Title: Macaca mulatta PHYHIPL (Phytanoyl-CoA 2-hydroxylase interacting protein like)

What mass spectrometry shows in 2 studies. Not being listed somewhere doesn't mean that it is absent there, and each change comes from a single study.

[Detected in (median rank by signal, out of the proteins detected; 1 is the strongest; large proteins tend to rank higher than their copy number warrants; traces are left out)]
- supramarginal gyrus [rank 330 of 6200 (1 study)]
- hypothalamus [rank 370 of 6100 (1 study)]
- superior temporal gyrus [rank 400 of 6000 (1 study)]
- frontal pole [rank 420 of 6000 (1 study)]
- hippocampus [rank 440 of 5800 (1 study)]
- primary visual cortex [rank 220 of 1200 (1 study)]
- entorhinal cortex [rank 250 of 1300 (1 study)]
- dorsolateral prefrontal cortex [rank 370 of 1100 (1 study)]
- kidney [rank 2500 of 5900 (1 study)]
- aortic arch [rank 2600 of 4800 (1 study)]
- pituitary gland [rank 3300 of 7200 (1 study)]
- duodenum [rank 3100 of 5900 (1 study)]
- ileocecum [rank 3200 of 5300 (1 study)]
- adrenal gland [rank 4700 of 7100 (1 study)]